# Glycine max Coatomer subunit alpha (LOC100784701)

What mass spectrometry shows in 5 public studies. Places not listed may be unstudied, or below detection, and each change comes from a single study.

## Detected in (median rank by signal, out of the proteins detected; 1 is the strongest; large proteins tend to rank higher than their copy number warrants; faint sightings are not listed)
- root: no. 250 of 5500 (1 study)
- radicle: no. 340 of 3100 (1 study)
- leaf: no. 730 of 7200 (1 study)
- seed: no. 1100 of 3500 (1 study)
- alternative protein food: no. 1700 of 4300 (1 study)